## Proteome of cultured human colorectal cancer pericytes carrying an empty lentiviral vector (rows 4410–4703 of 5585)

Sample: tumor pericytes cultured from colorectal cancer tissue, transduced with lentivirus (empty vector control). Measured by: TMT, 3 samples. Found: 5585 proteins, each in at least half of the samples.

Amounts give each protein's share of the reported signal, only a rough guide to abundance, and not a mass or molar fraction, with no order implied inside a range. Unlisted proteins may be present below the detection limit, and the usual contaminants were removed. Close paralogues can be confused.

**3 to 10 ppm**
gene	description
AAGAB	Alpha- and gamma-adaptin-binding protein p34
AAR2	Protein AAR2 homolog
ABCB6	ATP-binding cassette sub-family B member 6
ABL2	Tyrosine-protein kinase ABL2
ACADSB	Short/branched chain specific acyl-CoA dehydrogenase, mitochondrial
ACBD6	Acyl-CoA-binding domain-containing protein 6
ACYP1	Acylphosphatase-1
AGPAT3	1-acyl-sn-glycerol-3-phosphate acyltransferase gamma
AGPAT5	1-acyl-sn-glycerol-3-phosphate acyltransferase epsilon
AKR1C2	Aldo-keto reductase family 1 member C2
ALDH4A1	Delta-1-pyrroline-5-carboxylate dehydrogenase, mitochondrial
AMFR	E3 ubiquitin-protein ligase AMFR
ANKMY2	Ankyrin repeat and MYND domain-containing protein 2
ANKS1A	Ankyrin repeat and SAM domain-containing protein 1A
AP3S2	AP-3 complex subunit sigma-2
ARHGAP5	Rho GTPase-activating protein 5
ARIH2	E3 ubiquitin-protein ligase ARIH2
ARL2BP	ADP-ribosylation factor-like protein 2-binding protein
ATF1	Cyclic AMP-dependent transcription factor ATF-1
ATRAID	All-trans retinoic acid-induced differentiation factor
AXL	Tyrosine-protein kinase receptor UFO
BAG1	BAG family molecular chaperone regulator 1
BAG4	BAG family molecular chaperone regulator 4
BCAP29	B-cell receptor-associated protein 29
BCL2L1	Bcl-2-like protein 1
BCR	Breakpoint cluster region protein
BDH2	Dehydrogenase/reductase SDR family member 6
BPHL	Serine hydrolase BPHL
C12orf57	Protein C10
CAMK1	Calcium/calmodulin-dependent protein kinase type 1
CAMK2G	Calcium/calmodulin-dependent protein kinase type II subunit gamma
CAMSAP2	Calmodulin-regulated spectrin-associated protein 2
CBR3	Carbonyl reductase [NADPH] 3
CCDC12	Coiled-coil domain-containing protein 12
CCDC137	Coiled-coil domain-containing protein 137
CCDC91	Coiled-coil domain-containing protein 91
CCS	Copper chaperone for superoxide dismutase
CDC45	Cell division control protein 45 homolog
CDK16	Cyclin-dependent kinase 16
CDYL	Chromodomain Y-like protein
CENPM	Centromere protein M
CEP170B	Centrosomal protein of 170 kDa protein B
CHAF1A	Chromatin assembly factor 1 subunit A
CHMP3	Charged multivesicular body protein 3
CKS1B	Cyclin-dependent kinases regulatory subunit 1
COL15A1	Collagen alpha-1(XV) chain
CPNE8	Copine-8
CSNK1D	Casein kinase I isoform delta
CST4	Cystatin-S
CTDNEP1	CTD nuclear envelope phosphatase 1
CTU2	Cytoplasmic tRNA 2-thiolation protein 2
DCTN5	Dynactin subunit 5
DHRS11	Dehydrogenase/reductase SDR family member 11
DLGAP4	Disks large-associated protein 4
DMAP1	DNA methyltransferase 1-associated protein 1
DNPH1	5-hydroxymethyl-dUMP N-hydrolase
DOK1	Docking protein 1
DPH5	Diphthine methyl ester synthase
DSCC1	Sister chromatid cohesion protein DCC1
DUS2	tRNA-dihydrouridine(20) synthase [NAD(P)+]-like
DYNLL2	Dynein light chain 2, cytoplasmic
EHBP1	EH domain-binding protein 1
EIF1AD	Probable RNA-binding protein EIF1AD
ELL	RNA polymerase II elongation factor ELL
EMILIN1	EMILIN-1
ENDOD1	Endonuclease domain-containing 1 protein
EPSTI1	Epithelial-stromal interaction protein 1
EXOC6B	Exocyst complex component 6B
FAM83D	Protein FAM83D
FAM83H	Protein FAM83H
FBXO7	F-box only protein 7
FBXW11	F-box/WD repeat-containing protein 11
FLCN	Folliculin
FUCA2	Plasma alpha-L-fucosidase
FUNDC2	FUN14 domain-containing protein 2
FYTTD1	UAP56-interacting factor
GCA	Grancalcin
GEMIN8	Gem-associated protein 8
GGCX	Vitamin K-dependent gamma-carboxylase
GID8	Glucose-induced degradation protein 8 homolog
GJA1	Gap junction alpha-1 protein
GLUL	Glutamine synthetase
GM2A	Ganglioside GM2 activator
GNAQ	Guanine nucleotide-binding protein G(q) subunit alpha
GOLGA7	Golgin subfamily A member 7
GPALPP1	GPALPP motifs-containing protein 1
GPR155	Lysosomal cholesterol signaling protein
GPSM1	G-protein-signaling modulator 1
GRK6	G protein-coupled receptor kinase 6
GSDMD	Gasdermin-D
GTF2H3	General transcription factor IIH subunit 3
HABP4	Intracellular hyaluronan-binding protein 4
HACD2	Very-long-chain (3R)-3-hydroxyacyl-CoA dehydratase 2
HACL1	2-hydroxyacyl-CoA lyase 1
HAUS3	HAUS augmin-like complex subunit 3
HDAC3	Histone deacetylase 3
HDDC2	5'-deoxynucleotidase HDDC2
HECTD3	E3 ubiquitin-protein ligase HECTD3
HERC6	Probable E3 ubiquitin-protein ligase HERC6
HINT3	Adenosine 5'-monophosphoramidase HINT3
HLA-E	HLA class I histocompatibility antigen, alpha chain E
HOMER3	Homer protein homolog 3
HSBP1	Heat shock factor-binding protein 1
HTRA1	Serine protease HTRA1
ICAM1	Intercellular adhesion molecule 1
IFT27	Intraflagellar transport protein 27 homolog
IMPACT	Protein IMPACT
INTS8	Integrator complex subunit 8
ISCA2	Iron-sulfur cluster assembly 2 homolog, mitochondrial
ISYNA1	Inositol-3-phosphate synthase 1
ITM2C	Integral membrane protein 2C
JAM3	Junctional adhesion molecule C
KATNA1	Katanin p60 ATPase-containing subunit A1
KDM5C	Lysine-specific demethylase 5C
KIDINS220	Kinase D-interacting substrate of 220 kDa
KIF21B	Kinesin-like protein KIF21B
LAPTM4A	Lysosomal-associated transmembrane protein 4A
MAEA	E3 ubiquitin-protein transferase MAEA
MALSU1	Mitochondrial assembly of ribosomal large subunit protein 1
MAP2K4	Dual specificity mitogen-activated protein kinase kinase 4
MAP9	Microtubule-associated protein 9
MAPKAPK5	MAP kinase-activated protein kinase 5
MARK3	MAP/microtubule affinity-regulating kinase 3
MBD1	Methyl-CpG-binding domain protein 1
MCAM	Cell surface glycoprotein MUC18
MCEE	Methylmalonyl-CoA epimerase, mitochondrial
ME3	NADP-dependent malic enzyme, mitochondrial
MED22	Mediator of RNA polymerase II transcription subunit 22
METTL15	12S rRNA N(4)-cytidine methyltransferase METTL15
MIEF1	Mitochondrial ribosome and complex I assembly factor AltMIEF1
MITD1	MIT domain-containing protein 1
MLST8	Target of rapamycin complex subunit LST8
MMS22L	Protein MMS22-like
MMTAG2	Multiple myeloma tumor-associated protein 2
MOSPD2	Motile sperm domain-containing protein 2
MRGPRF	Mas-related G-protein coupled receptor member F
MRPL34	Large ribosomal subunit protein bL34m
MSRA	Mitochondrial peptide methionine sulfoxide reductase
MTA3	Metastasis-associated protein MTA3
MTMR9	Myotubularin-related protein 9
N4BP1	NEDD4-binding protein 1
NAA30	N-alpha-acetyltransferase 30
NCAM1	Neural cell adhesion molecule 1
NDUFB4	NADH dehydrogenase [ubiquinone] 1 beta subcomplex subunit 4
NDUFB8	NADH dehydrogenase [ubiquinone] 1 beta subcomplex subunit 8, mitochondrial
NME6	Nucleoside diphosphate kinase 6
NMRAL1	NmrA-like family domain-containing protein 1
NMT2	Glycylpeptide N-tetradecanoyltransferase 2
NOA1	Nitric oxide-associated protein 1
NOTCH2	Neurogenic locus notch homolog protein 2
NR2C2AP	Nuclear receptor 2C2-associated protein
NR3C1	Glucocorticoid receptor
NRDE2	Nuclear exosome regulator NRDE2
NRM	Nurim
NUB1	NEDD8 ultimate buster 1
OCC1	Overexpressed in colon carcinoma 1 protein
ORMDL2	ORM1-like protein 2
OSBP2	Oxysterol-binding protein 2
OTULIN	Ubiquitin thioesterase otulin
PANK3	Pantothenate kinase 3
PARL	Presenilin-associated rhomboid-like protein, mitochondrial
PCF11	Pre-mRNA cleavage complex 2 protein Pcf11
PCNT	Pericentrin
PDLIM2	PDZ and LIM domain protein 2
PDZD11	PDZ domain-containing protein 11
PEX3	Peroxisomal biogenesis factor 3
PGGT1B	Geranylgeranyl transferase type-1 subunit beta
PGK2	Phosphoglycerate kinase 2
PHF3	PHD finger protein 3
PI4KB	Phosphatidylinositol 4-kinase beta
PIGU	GPI-anchor transamidase component PIGU
PIK3CA	Phosphatidylinositol 4,5-bisphosphate 3-kinase catalytic subunit alpha isoform
PIN4	Peptidyl-prolyl cis-trans isomerase NIMA-interacting 4
PITPNC1	Cytoplasmic phosphatidylinositol transfer protein 1
PLPP1	Phospholipid phosphatase 1
PLS1	Plastin-1
PNKP	Bifunctional polynucleotide phosphatase/kinase
PNPLA8	Calcium-independent phospholipase A2-gamma
POGLUT1	Protein O-glucosyltransferase 1
POLR2J	DNA-directed RNA polymerase II subunit RPB11-a
POP4	Ribonuclease P protein subunit p29
POP7	Ribonuclease P protein subunit p20
PPM1B	Protein phosphatase 1B
PRKAR1B	cAMP-dependent protein kinase type I-beta regulatory subunit
PRKAR2B	cAMP-dependent protein kinase type II-beta regulatory subunit
PRRC2B	Protein PRRC2B
PSRC1	Proline/serine-rich coiled-coil protein 1
PTBP2	Polypyrimidine tract-binding protein 2
PTCD1	Pentatricopeptide repeat-containing protein 1, mitochondrial
PTGR3	Prostaglandin reductase 3
PTPRK	Receptor-type tyrosine-protein phosphatase kappa
PTRHD1	Putative peptidyl-tRNA hydrolase PTRHD1
QSOX1	Sulfhydryl oxidase 1
RAB4A	Ras-related protein Rab-4A
RABAC1	Prenylated Rab acceptor protein 1
RABEPK	Rab9 effector protein with kelch motifs
RABIF	Guanine nucleotide exchange factor MSS4
RAF1	RAF proto-oncogene serine/threonine-protein kinase
RBCK1	RanBP-type and C3HC4-type zinc finger-containing protein 1
RBMXL1	RNA binding motif protein, X-linked-like-1
REPS1	RalBP1-associated Eps domain-containing protein 1
RFTN1	Raftlin
RICTOR	Rapamycin-insensitive companion of mTOR
RLIG1	RNA ligase 1
RNF113A	E3 ubiquitin-protein ligase RNF113A
RPRD2	Regulation of nuclear pre-mRNA domain-containing protein 2
RPS6KA1	Ribosomal protein S6 kinase alpha-1
RPS6KB1	Ribosomal protein S6 kinase beta-1
RSRC2	Arginine/serine-rich coiled-coil protein 2
RTF2	Replication termination factor 2
RXRB	Retinoic acid receptor RXR-beta
SAP130	Histone deacetylase complex subunit SAP130
SDC4	Syndecan-4
SEC14L2	SEC14-like protein 2
SEPTIN6	Septin-6
SFSWAP	Splicing factor, suppressor of white-apricot homolog
SLC35E1	Solute carrier family 35 member E1
SLC37A4	Glucose-6-phosphate exchanger SLC37A4
SLC39A10	Zinc transporter ZIP10
SLC39A7	Zinc transporter SLC39A7
SLC5A6	Sodium-dependent multivitamin transporter
SLC7A1	High affinity cationic amino acid transporter 1
SMAD2	Mothers against decapentaplegic homolog 2
SMDT1	Essential MCU regulator, mitochondrial
SNAPIN	SNARE-associated protein Snapin
SNRNP27	U4/U6.U5 small nuclear ribonucleoprotein 27 kDa protein
SNUPN	Snurportin-1
SPC25	Kinetochore protein Spc25
SRC	Proto-oncogene tyrosine-protein kinase Src
STRBP	Spermatid perinuclear RNA-binding protein
STX10	Syntaxin-10
STX16	Syntaxin-16
STXBP5	Syntaxin-binding protein 5
SYNRG	Synergin gamma
TAGLN3	Transgelin-3
TBC1D23	TBC1 domain family member 23
TBPL1	TATA box-binding protein-like 1
TDRD7	Tudor domain-containing protein 7
TERF2	Telomeric repeat-binding factor 2
TEX30	Testis-expressed protein 30
TFPI	Tissue factor pathway inhibitor
TGFB1	Transforming growth factor beta-1 proprotein
TGFBRAP1	Transforming growth factor-beta receptor-associated protein 1
TLCD3A	TLC domain-containing protein 3A
TMEM126B	Complex I assembly factor TMEM126B, mitochondrial
TMEM160	Transmembrane protein 160
TMEM201	Transmembrane protein 201
TMEM256	Transmembrane protein 256
TMEM259	Membralin
TMEM41A	Transmembrane protein 41A
TMEM59	Transmembrane protein 59
TNFRSF10A	Tumor necrosis factor receptor superfamily member 10A
TNFRSF10B	Tumor necrosis factor receptor superfamily member 10B
TNRC6B	Trinucleotide repeat-containing gene 6B protein
TRAPPC1	Trafficking protein particle complex subunit 1
TRIM24	Transcription intermediary factor 1-alpha
TRIM32	E3 ubiquitin-protein ligase TRIM32
TRMT11	tRNA (guanine(10)-N(2))-methyltransferase TRMT11
TSPAN4	Tetraspanin-4
TSPAN6	Tetraspanin-6
TSR3	18S rRNA aminocarboxypropyltransferase
TTC19	Tetratricopeptide repeat protein 19, mitochondrial
TTC5	Tetratricopeptide repeat protein 5
UBE2V2	Ubiquitin-conjugating enzyme E2 variant 2
UBL7	Ubiquitin-like protein 7
UBP1	Upstream-binding protein 1
UBR3	E3 ubiquitin-protein ligase UBR3
UBXN6	UBX domain-containing protein 6
UEVLD	Ubiquitin-conjugating enzyme E2 variant 3
UGGT2	UDP-glucose:glycoprotein glucosyltransferase 2
USP16	Ubiquitin carboxyl-terminal hydrolase 16
USP28	Ubiquitin carboxyl-terminal hydrolase 28
UTP23	rRNA-processing protein UTP23 homolog
WARS2	Tryptophan--tRNA ligase, mitochondrial
WBP4	WW domain-binding protein 4
WIPI1	WD repeat domain phosphoinositide-interacting protein 1
XIAP	E3 ubiquitin-protein ligase XIAP
YEATS4	YEATS domain-containing protein 4
YIPF6	Protein YIPF6
ZBTB11	Zinc finger and BTB domain-containing protein 11
ZC3HAV1L	Zinc finger CCCH-type antiviral protein 1-like
ZDHHC17	Palmitoyltransferase ZDHHC17
ZDHHC5	Palmitoyltransferase ZDHHC5
ZEB1	Zinc finger E-box-binding homeobox 1
ZFP36L2	mRNA decay activator protein ZFP36L2
ZFYVE19	Abscission/NoCut checkpoint regulator
ZMAT2	Zinc finger matrin-type protein 2
ZMIZ1	Zinc finger MIZ domain-containing protein 1
ZNF106	Zinc finger protein 106
ZNF384	Zinc finger protein 384
ZNF609	Zinc finger protein 609
ZNF787	Zinc finger protein 787
ZNF830	Zinc finger protein 830
ZWILCH	Protein zwilch homolog